## NSFL1 cofactor p47 (NSFL1C), Canis lupus

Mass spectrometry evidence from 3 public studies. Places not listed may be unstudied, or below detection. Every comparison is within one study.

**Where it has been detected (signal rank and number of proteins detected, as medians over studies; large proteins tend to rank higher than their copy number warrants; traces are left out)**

- mammary tumor	no. 660 of 2000 (1 study)
- SI-6 cells (Canis lupus familiaris with Influenza A virus)	no. 560 of 1300 (1 study)
- endothelial colony-forming cells	no. 1700 of 7200 (1 study)
- MDCK cells (Canis lupus familiaris with Influenza A virus)	no. 800 of 1300 (1 study)